== DNASE2 – Deoxyribonuclease-2-alpha in Sus scrofa ==

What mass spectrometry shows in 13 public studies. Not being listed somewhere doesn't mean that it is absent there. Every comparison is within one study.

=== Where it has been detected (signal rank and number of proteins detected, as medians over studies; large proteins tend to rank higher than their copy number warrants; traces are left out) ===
• liver; no. 620 of 5600 (1 study)
• lung; no. 730 of 4600 (1 study)
• lung; no. 900 of 4200 (2 studies, 660 to 1200)
• airway leukocytes; no. 900 of 2400 (1 study)
• lung lower lobe; no. 1300 of 3200 (1 study)
• lung upper lobe; no. 1300 of 2900 (1 study)
• adenohypophysis; no. 1500 of 2600 (1 study)
• pancreas; no. 2500 of 6900 (1 study)
• peripheral blood mononuclear cells; no. 1700 of 2800 (1 study)
• granulosa cells; no. 1900 of 3100 (1 study)
• pituitary gland; no. 2900 of 6400 (1 study)
• endometrium; no. 3300 of 5100 (1 study)
• left ventricle; no. 3300 of 5000 (1 study)
• pancreatic ductal organoids; no. 4400 of 8300 (1 study)